# TEKT4 (Tektin-4) in Bos taurus

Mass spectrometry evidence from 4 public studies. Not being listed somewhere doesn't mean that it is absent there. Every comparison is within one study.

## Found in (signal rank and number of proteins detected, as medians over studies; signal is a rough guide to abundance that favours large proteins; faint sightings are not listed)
sperm [no. 140 of 1700 (3 studies, 100 to 150)]

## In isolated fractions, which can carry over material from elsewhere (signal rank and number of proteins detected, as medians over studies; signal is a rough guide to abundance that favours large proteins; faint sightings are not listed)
oviduct, decellularized extracellular matrix [no. 580 of 2500 (1 study)]

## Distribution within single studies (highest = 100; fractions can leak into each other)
oviduct decellularized extracellular matrix 100

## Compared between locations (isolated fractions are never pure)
endometrium vs oviduct [Bos taurus decellularized extracellular matrix]: quantified only in oviduct (n=10)